**ESAT-6-like protein EsxP (esxP) in Mycobacterium tuberculosis**

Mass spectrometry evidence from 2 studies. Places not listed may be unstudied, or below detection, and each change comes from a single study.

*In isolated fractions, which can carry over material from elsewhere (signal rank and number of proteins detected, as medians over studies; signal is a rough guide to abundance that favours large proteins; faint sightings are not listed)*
• cultured cells, culture medium: #3 of 730 (1 study)

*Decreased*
• corramycin (0.125x MIC, 5 d) vs DMSO, in Mycobacterium tuberculosis H37Ra cells grown in 7H9 medium with OADC: 2.6× (n=4)
• acid stress pH 4.5 vs pH 6.5, in culture filtrate of Mycobacterium tuberculosis clinical isolate S169 cultures: 16× (n=3)